## SSHG_04749 (4-aminobutyrate aminotransferase), Streptomyces albus

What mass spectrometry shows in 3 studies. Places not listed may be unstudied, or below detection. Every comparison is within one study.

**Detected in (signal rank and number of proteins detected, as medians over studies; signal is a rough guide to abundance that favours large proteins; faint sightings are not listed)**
  cultured cells | no. 110 of 1400 (3 studies, 41 to 140)

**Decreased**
  1 copy of CYP119 vs control strain without CYP119 — Streptomyces albus cultures grown in test tubes for 1 day — 1.7-fold (n=6)
  3 copies of CYP119 vs control strain without CYP119 — Streptomyces albus cultures grown in test tubes for 1 day — 1.7-fold (n=6)